## Protein content of human induced pluripotent stem cells (rows 1–182 of 2185)

Whole-cell lysates of human induced pluripotent stem cells were analysed by label-free mass spectrometry. The cells come from two lines used in a study of translational control during neural development and in Rett syndrome, and both lines are pooled here. Rett syndrome is a neurodevelopmental disorder usually caused by mutations in the X-linked gene MECP2.

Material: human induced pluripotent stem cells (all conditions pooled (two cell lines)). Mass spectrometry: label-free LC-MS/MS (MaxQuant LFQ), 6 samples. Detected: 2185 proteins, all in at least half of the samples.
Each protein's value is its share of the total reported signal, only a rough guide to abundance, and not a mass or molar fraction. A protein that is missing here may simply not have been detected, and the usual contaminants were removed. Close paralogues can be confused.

| rank | gene | accession | description | abundance (%) |
| --- | --- | --- | --- | --- |
| 1 | ACTB | P60709 | Actin, cytoplasmic 1 | 6.9 |
| 2 | HSP90AB1 | P08238 | Heat shock protein HSP 90-beta | 3.3 |
| 3 | H2BC21/H2BC3/H2BC17/… | Q16778 | Histone H2B type 2-E | 2 |
| 4 | TUBA1B | P68363 | Tubulin alpha-1B chain | 2 |
| 5 | H4C1 | P62805 | Histone H4 | 1.9 |
| 6 | H2AC6/H2AC25/H2AC4 | Q93077 | Histone H2A type 1-C | 1.6 |
| 7 | HSPA8 | P11142 | Heat shock cognate 71 kDa protein | 1.5 |
| 8 | ENO1 | P06733 | Alpha-enolase | 1.4 |
| 9 | TUBB4B | P68371 | Tubulin beta-4B chain | 1.2 |
| 10 | EEF1A1/EEF1A1P5 | P68104 | Elongation factor 1-alpha 1 | 1.2 |
| 11 | EEF2 | P13639 | Elongation factor 2 | 1.1 |
| 12 | H3C1/H3-4 | P68431 | Histone H3.1 | 1 |
| 13 | PPIA | P62937 | Peptidyl-prolyl cis-trans isomerase A | 0.96 |
| 14 | PRDX1 | Q06830 | Peroxiredoxin-1 | 0.93 |
| 15 | GAPDH | P04406 | Glyceraldehyde-3-phosphate dehydrogenase | 0.93 |
| 16 | NCL | P19338 | Nucleolin | 0.9 |
| 17 | HSPD1 | P10809 | 60 kDa heat shock protein, mitochondrial | 0.9 |
| 18 | HSP90AA1 | P07900 | Heat shock protein HSP 90-alpha | 0.71 |
| 19 | HNRNPA2B1 | P22626 | Heterogeneous nuclear ribonucleoproteins A2/B1 | 0.69 |
| 20 | FLNA | P21333 | Filamin-A | 0.66 |
| 21 | FASN | P49327 | Fatty acid synthase | 0.63 |
| 22 | LDHB | P07195 | L-lactate dehydrogenase B chain | 0.62 |
| 23 | HNRNPA1/HNRNPA1L2 | P09651 | Heterogeneous nuclear ribonucleoprotein A1 | 0.61 |
| 24 | PKM | P14618 | Pyruvate kinase PKM | 0.6 |
| 25 | TKT | P29401 | Transketolase | 0.57 |
| 26 | HSPA5 | P11021 | Endoplasmic reticulum chaperone BiP | 0.56 |
| 27 | HNRNPK | P61978 | Heterogeneous nuclear ribonucleoprotein K | 0.53 |
| 28 | YWHAZ | P63104 | 14-3-3 protein zeta/delta | 0.49 |
| 29 | PDIA3 | P30101 | Protein disulfide-isomerase A3 | 0.49 |
| 30 | CFL1 | P23528 | Cofilin-1 | 0.49 |
| 31 | HNRNPU | Q00839 | Heterogeneous nuclear ribonucleoprotein U | 0.48 |
| 32 | HSP90B1 | P14625 | Endoplasmin | 0.47 |
| 33 | ATP5F1A | P25705 | ATP synthase F(1) complex subunit alpha, mitochondrial | 0.46 |
| 34 | HNRNPC | P07910 | Heterogeneous nuclear ribonucleoproteins C1/C2 | 0.45 |
| 35 | TUBB | P07437 | Tubulin beta chain | 0.44 |
| 36 | TPI1 | P60174 | Triosephosphate isomerase | 0.42 |
| 37 | PGAM1 | P18669 | Phosphoglycerate mutase 1 | 0.42 |
| 38 | SET/SETSIP | Q01105 | Protein SET | 0.42 |
| 39 | ATP5F1B | P06576 | ATP synthase F(1) complex subunit beta, mitochondrial | 0.42 |
| 40 | NONO | Q15233 | Non-POU domain-containing octamer-binding protein | 0.41 |
| 41 | HSPE1 | P61604 | 10 kDa heat shock protein, mitochondrial | 0.4 |
| 42 | TPM4 | P67936 | Tropomyosin alpha-4 chain | 0.38 |
| 43 | ALDOA | P04075 | Fructose-bisphosphate aldolase A | 0.36 |
| 44 | YWHAE | P62258 | 14-3-3 protein epsilon | 0.36 |
| 45 | H2BC14/H2BC15/H2BC9/… | Q99879 | Histone H2B type 1-M | 0.36 |
| 46 | RPS8 | P62241 | Small ribosomal subunit protein eS8 | 0.36 |
| 47 | CSE1L | P55060 | Exportin-2 | 0.35 |
| 48 | RAN | P62826 | GTP-binding nuclear protein Ran | 0.34 |
| 49 | UGP2 | Q16851 | UTP--glucose-1-phosphate uridylyltransferase | 0.34 |
| 50 | PHGDH | O43175 | D-3-phosphoglycerate dehydrogenase | 0.33 |
| 51 | HNRNPD | Q14103 | Heterogeneous nuclear ribonucleoprotein D0 | 0.33 |
| 52 | H2AC14/H2AC12/H2AJ/… | Q99878 | Histone H2A type 1-J | 0.32 |
| 53 | MYH9 | P35579 | Myosin-9 | 0.32 |
| 54 | NPM1 | P06748 | Nucleophosmin | 0.32 |
| 55 | CLTC | Q00610 | Clathrin heavy chain 1 | 0.31 |
| 56 | LDHA | P00338 | L-lactate dehydrogenase A chain | 0.31 |
| 57 | RPS3A | P61247 | Small ribosomal subunit protein eS1 | 0.31 |
| 58 | EIF4A1 | P60842 | Eukaryotic initiation factor 4A-I | 0.31 |
| 59 | CALM2 | E7EMB3 | Calmodulin | 0.31 |
| 60 | UBA1 | P22314 | Ubiquitin-like modifier-activating enzyme 1 | 0.31 |
| 61 | VCL | P18206 | Vinculin | 0.31 |
| 62 | UCHL1 | P09936 | Ubiquitin carboxyl-terminal hydrolase isozyme L1 | 0.3 |
| 63 | RPS3 | P23396 | Small ribosomal subunit protein uS3 | 0.29 |
| 64 | PGK1 | P00558 | Phosphoglycerate kinase 1 | 0.29 |
| 65 | KRT8 | P05787 | Keratin, type II cytoskeletal 8 | 0.29 |
| 66 | VCP | P55072 | Transitional endoplasmic reticulum ATPase | 0.28 |
| 67 | TUBB2B | Q9BVA1 | Tubulin beta-2B chain | 0.27 |
| 68 | MYH10 | P35580 | Myosin-10 | 0.26 |
| 69 | TRIM28 | Q13263 | Transcription intermediary factor 1-beta | 0.25 |
| 70 | CCT8 | P50990 | T-complex protein 1 subunit theta | 0.25 |
| 71 | XRCC5 | P13010 | X-ray repair cross-complementing protein 5 | 0.25 |
| 72 | GSTP1 | P09211 | Glutathione S-transferase P | 0.25 |
| 73 | RACK1 | P63244 | Small ribosomal subunit protein RACK1 | 0.25 |
| 74 | HSPA9 | P38646 | Stress-70 protein, mitochondrial | 0.25 |
| 75 | DPYSL3 | Q14195 | Dihydropyrimidinase-related protein 3 | 0.25 |
| 76 | PGD | P52209 | 6-phosphogluconate dehydrogenase, decarboxylating | 0.24 |
| 77 | PRDX6 | P30041 | Peroxiredoxin-6 | 0.24 |
| 78 | PAICS | P22234 | Bifunctional phosphoribosylaminoimidazole carboxylase/phosphoribosylaminoimidazole succinocarboxamide synthetase | 0.24 |
| 79 | HNRNPM | P52272 | Heterogeneous nuclear ribonucleoprotein M | 0.24 |
| 80 | NASP | P49321 | Nuclear autoantigenic sperm protein | 0.24 |
| 81 | SERPINH1 | P50454 | Serpin H1 | 0.24 |
| 82 | VIM | P08670 | Vimentin | 0.23 |
| 83 | CCT2 | P78371 | T-complex protein 1 subunit beta | 0.23 |
| 84 | XRCC6 | P12956 | X-ray repair cross-complementing protein 6 | 0.23 |
| 85 | NME2/NME2P1 | P22392 | Nucleoside diphosphate kinase B | 0.23 |
| 86 | ACTN4 | O43707 | Alpha-actinin-4 | 0.23 |
| 87 | YWHAG | P61981 | 14-3-3 protein gamma | 0.23 |
| 88 | HNRNPH1 | P31943 | Heterogeneous nuclear ribonucleoprotein H | 0.23 |
| 89 | SFPQ | P23246 | Splicing factor, proline- and glutamine-rich | 0.23 |
| 90 | CCT6A | P40227 | T-complex protein 1 subunit zeta | 0.22 |
| 91 | RPS7 | P62081 | Small ribosomal subunit protein eS7 | 0.21 |
| 92 | H1-2 | P16403 | Histone H1.2 | 0.21 |
| 93 | EEF1G | P26641 | Elongation factor 1-gamma | 0.21 |
| 94 | RPS5 | P46782 | Small ribosomal subunit protein uS7 | 0.21 |
| 95 | CALR | P27797 | Calreticulin | 0.2 |
| 96 | RPSA | P08865 | Small ribosomal subunit protein uS2 | 0.2 |
| 97 | PFN1 | P07737 | Profilin-1 | 0.2 |
| 98 | RPL7 | P18124 | Large ribosomal subunit protein uL30 | 0.2 |
| 99 | DHX9 | Q08211 | ATP-dependent RNA helicase A | 0.2 |
| 100 | FSCN1 | Q16658 | Fascin | 0.2 |
| 101 | DYNC1H1 | Q14204 | Cytoplasmic dynein 1 heavy chain 1 | 0.2 |
| 102 | KPNA2 | P52292 | Importin subunit alpha-1 | 0.19 |
| 103 | PARP1 | P09874 | Poly [ADP-ribose] polymerase 1 | 0.19 |
| 104 | LMNB1 | P20700 | Lamin-B1 | 0.19 |
| 105 | RCC2 | Q9P258 | Protein RCC2 | 0.18 |
| 106 | RBMX | P38159 | RNA-binding motif protein, X chromosome | 0.18 |
| 107 | IDH1 | O75874 | Isocitrate dehydrogenase [NADP] cytoplasmic | 0.18 |
| 108 | MDH2 | P40926 | Malate dehydrogenase, mitochondrial | 0.18 |
| 109 | PRKDC | P78527 | DNA-dependent protein kinase catalytic subunit | 0.18 |
| 110 | RPLP0 | P05388 | Large ribosomal subunit protein uL10 | 0.18 |
| 111 | DPYSL2 | Q16555 | Dihydropyrimidinase-related protein 2 | 0.17 |
| 112 | MSN | P26038 | Moesin | 0.17 |
| 113 | PDIA6 | Q15084 | Protein disulfide-isomerase A6 | 0.17 |
| 114 | HSPA4 | P34932 | Heat shock 70 kDa protein 4 | 0.17 |
| 115 | PCBP1 | Q15365 | Poly(rC)-binding protein 1 | 0.17 |
| 116 | SRI | P30626 | Sorcin | 0.17 |
| 117 | PHB1 | P35232 | Prohibitin 1 | 0.17 |
| 118 | P4HB | P07237 | Protein disulfide-isomerase | 0.16 |
| 119 | STMN1 | P16949 | Stathmin | 0.16 |
| 120 | HNRNPA3 | P51991 | Heterogeneous nuclear ribonucleoprotein A3 | 0.16 |
| 121 | YWHAQ | P27348 | 14-3-3 protein theta | 0.16 |
| 122 | ANXA5 | P08758 | Annexin A5 | 0.16 |
| 123 | RPL13 | P26373 | Large ribosomal subunit protein eL13 | 0.16 |
| 124 | RPL3 | P39023 | Large ribosomal subunit protein uL3 | 0.16 |
| 125 | LRPPRC | P42704 | Leucine-rich PPR motif-containing protein, mitochondrial | 0.16 |
| 126 | RPS4X | P62701 | Small ribosomal subunit protein eS4, X isoform | 0.16 |
| 127 | HNRNPL | P14866 | Heterogeneous nuclear ribonucleoprotein L | 0.16 |
| 128 | RPL6 | Q02878 | Large ribosomal subunit protein eL6 | 0.16 |
| 129 | CCT3 | P49368 | T-complex protein 1 subunit gamma | 0.15 |
| 130 | CKB | P12277 | Creatine kinase B-type | 0.15 |
| 131 | HNRNPR | O43390 | Heterogeneous nuclear ribonucleoprotein R | 0.15 |
| 132 | DDX39B | Q13838 | Spliceosome RNA helicase DDX39B | 0.15 |
| 133 | KPNB1 | Q14974 | Importin subunit beta-1 | 0.15 |
| 134 | RPL4 | P36578 | Large ribosomal subunit protein uL4 | 0.15 |
| 135 | RPS6 | P62753 | Small ribosomal subunit protein eS6 | 0.15 |
| 136 | RPS2 | P15880 | Small ribosomal subunit protein uS5 | 0.15 |
| 137 | DDX17 | Q92841 | Probable ATP-dependent RNA helicase DDX17 | 0.15 |
| 138 | MATR3 | P43243 | Matrin-3 | 0.15 |
| 139 | RPS13 | P62277 | Small ribosomal subunit protein uS15 | 0.15 |
| 140 | NAP1L1 | P55209 | Nucleosome assembly protein 1-like 1 | 0.15 |
| 141 | RPS18 | P62269 | Small ribosomal subunit protein uS13 | 0.15 |
| 142 | CCT7 | Q99832 | T-complex protein 1 subunit eta | 0.15 |
| 143 | PSAT1 | Q9Y617 | Phosphoserine aminotransferase | 0.15 |
| 144 | TCP1 | P17987 | T-complex protein 1 subunit alpha | 0.15 |
| 145 | RPL7A | P62424 | Large ribosomal subunit protein eL8 | 0.14 |
| 146 | RPLP1 | P05386 | Large ribosomal subunit protein P1 | 0.14 |
| 147 | PEBP1 | P30086 | Phosphatidylethanolamine-binding protein 1 | 0.14 |
| 148 | GLO1 | Q04760 | Lactoylglutathione lyase | 0.14 |
| 149 | RPS9 | P46781 | Small ribosomal subunit protein uS4 | 0.14 |
| 150 | SSB | P05455 | Lupus La protein | 0.14 |
| 151 | CCT5 | P48643 | T-complex protein 1 subunit epsilon | 0.13 |
| 152 | SRSF3 | P84103 | Serine/arginine-rich splicing factor 3 | 0.13 |
| 153 | SLC25A6 | P12236 | ADP/ATP translocase 3 | 0.13 |
| 154 | CANX | P27824 | Calnexin | 0.13 |
| 155 | LIN28A | Q9H9Z2 | Protein lin-28 homolog A | 0.13 |
| 156 | CCT4 | P50991 | T-complex protein 1 subunit delta | 0.13 |
| 157 | PABPC1/PABPC3 | P11940 | Polyadenylate-binding protein 1 | 0.13 |
| 158 | SND1 | Q7KZF4 | Staphylococcal nuclease domain-containing protein 1 | 0.13 |
| 159 | PTBP1 | P26599 | Polypyrimidine tract-binding protein 1 | 0.13 |
| 160 | RPS27A | P62979 | Ubiquitin-ribosomal protein eS31 fusion protein | 0.13 |
| 161 | ILF3 | Q12906 | Interleukin enhancer-binding factor 3 | 0.13 |
| 162 | RPS19 | P39019 | Small ribosomal subunit protein eS19 | 0.13 |
| 163 | RPS11 | P62280 | Small ribosomal subunit protein uS17 | 0.13 |
| 164 | MDH1 | P40925 | Malate dehydrogenase, cytoplasmic | 0.13 |
| 165 | GANAB | Q14697 | Neutral alpha-glucosidase AB | 0.13 |
| 166 | MTHFD1 | P11586 | C-1-tetrahydrofolate synthase, cytoplasmic | 0.12 |
| 167 | HMGB1/HMGB1P1 | P09429 | High mobility group protein B1 | 0.12 |
| 168 | ATIC | P31939 | Bifunctional purine biosynthesis protein ATIC | 0.12 |
| 169 | MIF | P14174 | Macrophage migration inhibitory factor | 0.12 |
| 170 | EZR | P15311 | Ezrin | 0.12 |
| 171 | RPL22 | P35268 | Large ribosomal subunit protein eL22 | 0.12 |
| 172 | IGF2BP1 | Q9NZI8 | Insulin-like growth factor 2 mRNA-binding protein 1 | 0.12 |
| 173 | L1TD1 | Q5T7N2 | LINE-1 type transposase domain-containing protein 1 | 0.12 |
| 174 | CRABP1 | P29762 | Cellular retinoic acid-binding protein 1 | 0.12 |
| 175 | GDI2 | P50395 | Rab GDP dissociation inhibitor beta | 0.12 |
| 176 | RPL15 | P61313 | Large ribosomal subunit protein eL15 | 0.12 |
| 177 | STIP1 | P31948 | Stress-induced-phosphoprotein 1 | 0.12 |
| 178 | AHCY | P23526 | Adenosylhomocysteinase | 0.12 |
| 179 | MYL6 | P60660 | Myosin light polypeptide 6 | 0.12 |
| 180 | RPL5 | P46777 | Large ribosomal subunit protein uL18 | 0.12 |
| 181 | RPS12 | P25398 | Small ribosomal subunit protein eS12 | 0.12 |
| 182 | TALDO1 | P37837 | Transaldolase | 0.12 |

The most abundant proteins are cytoskeletal actin and tubulin, core histones, chaperones such as HSP90 and HSC70, and glycolytic enzymes. This fits a rapidly dividing, highly glycolytic stem cell. Fatty acid synthase and PHGDH, an enzyme of serine synthesis, also rank high, consistent with strong biosynthetic activity in pluripotent cells. The six replicates come from only two cell lines, so they are repeat cultures rather than six independent individuals.